== Chlamydomonas reinhardtii rps12, Small ribosomal subunit protein uS12c ==

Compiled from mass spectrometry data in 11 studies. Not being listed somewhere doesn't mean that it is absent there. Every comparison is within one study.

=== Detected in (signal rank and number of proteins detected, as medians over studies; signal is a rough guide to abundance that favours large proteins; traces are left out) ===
- cultured cells — rank 580 of 1900 (10 studies, middle half 340 to 780)

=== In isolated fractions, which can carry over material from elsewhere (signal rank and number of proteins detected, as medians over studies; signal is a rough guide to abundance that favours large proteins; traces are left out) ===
- cultured cells, thylakoids — rank 430 of 2200 (1 study)

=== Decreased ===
- 0.2 M NaCl for 18 h vs time-matched control without added NaCl — cultures of Chlamydomonas reinhardtii low-starch strain CC-4325 sta1-1 grown in TAP medium — 1.5-fold (n=2)